## CDKF-1 Cyclin-dependent kinase F-1, Arabidopsis thaliana [O80345]

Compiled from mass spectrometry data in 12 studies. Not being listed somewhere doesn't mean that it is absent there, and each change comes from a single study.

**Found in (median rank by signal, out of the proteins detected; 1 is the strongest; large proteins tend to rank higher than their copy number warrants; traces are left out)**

leaf epidermis (Arabidopsis thaliana with Fusarium graminearum) | no. 2000 of 3600 (1 study)
leaf epidermis | no. 2200 of 3700 (1 study)
seedling | no. 3100 of 6000 (4 studies, 2200 to 3500)
root | no. 3100 of 5700 (4 studies, 2400 to 4700)
shoot | no. 3300 of 6100 (2 studies, 2400 to 4100)
seed | no. 4000 of 7800 (1 study)
whole plant | no. 5200 of 8500 (2 studies, 4600 to 5800)

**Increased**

Arabidopsis thaliana Col-0 plants | nitrogen starvation vs control with nitrogen | 1.8× (n=4)
Arabidopsis thaliana plants | nitrogen starvation vs control with nitrogen, in atg5 knockout | 1.9× (n=4)
Arabidopsis thaliana plants | nitrogen starvation vs control with nitrogen, in atg7 knockout | 3.1× (n=4)
Arabidopsis thaliana plants | nitrogen starvation vs control with nitrogen, in atg8 nine-gene mutant | 2.6× (n=4)